PG 18:0_18:2

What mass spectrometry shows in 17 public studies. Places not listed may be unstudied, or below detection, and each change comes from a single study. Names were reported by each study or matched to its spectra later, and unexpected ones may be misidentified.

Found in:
• liver (Mus musculus) | 4 studies
• whole body (Haemonchus contortus) | 1 study
• tongue (Homo sapiens) | 1 study
• A549 cells (Homo sapiens) | 1 study
• A549 cells (Homo sapiens with Rickettsia parkeri) | 1 study
• hippocampus (Homo sapiens) | 1 study
• heart (Mus musculus) | 1 study
• adrenal gland (Mus musculus) | 1 study
• brown adipose tissue (Mus musculus) | 1 study
• skeletal muscle (Mus musculus) | 1 study
• small intestine (Mus musculus) | 1 study
• white adipose tissue (Mus musculus) | 1 study
• lung (Mus musculus) | 1 study
• lung (Mus musculus with Mycobacterium tuberculosis) | 1 study
• liver tumor (Mus musculus) | 1 study
• feces (Mus musculus) | 1 study
• CD8+ T cells (Mus musculus) | 1 study
• cultured cells (Mycoplasma mycoides) | 1 study
• spleen (Myotis lucifugus) | 1 study
• spleen (Myotis lucifugus with Pseudogymnoascus destructans) | 1 study
• white adipose tissue (Myotis lucifugus) | 1 study
• heart (Rattus norvegicus) | 1 study
• kidney (Rattus norvegicus) | 1 study
• lung (Rattus norvegicus) | 1 study
• liver (Rattus norvegicus) | 1 study

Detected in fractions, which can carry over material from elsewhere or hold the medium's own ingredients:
• skeletal muscle, mitochondria (Mus musculus) | 1 study

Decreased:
• chronic 10% CCl4 vs olive oil control [liver of adult male mice]: 2.4-fold (n=6)